## MYLK2 Myosin light chain kinase 2, skeletal/cardiac muscle in Homo sapiens

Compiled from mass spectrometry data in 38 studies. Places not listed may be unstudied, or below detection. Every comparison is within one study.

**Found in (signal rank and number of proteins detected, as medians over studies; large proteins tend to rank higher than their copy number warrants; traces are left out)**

appendix; rank 140 of 2000 (1 study)
soleus muscle; rank 300 of 4700 (2 studies, 230 to 380)
skeletal muscle fibers; rank 340 of 2200 (7 studies, 170 to 810)
type 1 skeletal muscle fibers; rank 390 of 1900 (1 study)
type 2 skeletal muscle fibers; rank 440 of 1900 (1 study)
skeletal muscle; rank 460 of 2000 (16 studies, middle half 380 to 520)
muscle-tendon tissue; rank 730 of 3000 (1 study)
anus; rank 710 of 2600 (1 study)
IMR-90 cells; rank 1400 of 8500 (1 study)
decidua; rank 730 of 1900 (1 study)
A549 cells (Homo sapiens with Influenza B virus); rank 1300 of 5300 (1 study)
temporal lobe; rank 1200 of 3800 (1 study)
placenta; rank 980 of 2500 (1 study)
adrenal gland; rank 1200 of 3600 (1 study)
ovary; rank 970 of 2300 (1 study)
endometrium; rank 1300 of 4000 (1 study)
seminal vesicle; rank 1100 of 1800 (1 study)
cerebellum; rank 1800 of 3900 (1 study)
dorsolateral prefrontal cortex; rank 1500 of 2800 (1 study)
iPSC-derived endothelial cells; rank 2300 of 6700 (1 study)
frontal cortex; rank 1800 of 3700 (1 study)
parietal cortex; rank 2000 of 3700 (1 study)
lung; rank 3400 of 5600 (2 studies, 640 to 6100)
midbrain organoids; rank 4200 of 6300 (1 study)

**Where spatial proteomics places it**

cytosol; A549 cells

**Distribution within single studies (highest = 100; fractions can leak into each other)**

MDA-MB-231 cells 100, SUM185PE cells 81, MDA-MB-468 cells 76, HCC2157 cells 72, down to BT-549 cells 50
HUVEC 100, iPSC-derived endothelial cells 56

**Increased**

human HCC827 lung adenocarcinoma cells; gefitinib-resistant HCC827/GR vs parental HCC827: 2.9x (n=3)
human IMR90 lung fibroblasts; replicative senescent vs proliferative cells: 1.6x (n=4)
human iPSC-derived endothelial cells vs human induced pluripotent stem cells; iPSC-derived endothelial cells (day 21) vs undifferentiated iPSCs: quantified only in iEC (n=3)

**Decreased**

vastus lateralis skeletal muscle of adult men; long-term endurance training vs untrained, in men: 1.3x (n=9)
pooled type II muscle fibers from skeletal muscle of men; 8 weeks of resistance training vs before training, type II fibers: 1.5x (n=12)
pooled Type II muscle fibres from vastus lateralis of young men in the resistance training group; after vs before 4 weeks of resistance training: 1.5x (n=9)
tissue-engineered human veins; reconditioning with whole blood vs decellularized: 1.9x (n=15)

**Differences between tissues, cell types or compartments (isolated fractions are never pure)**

Homo sapiens; HUVECs vs iPSCs: quantified only in HUVEC (n=3)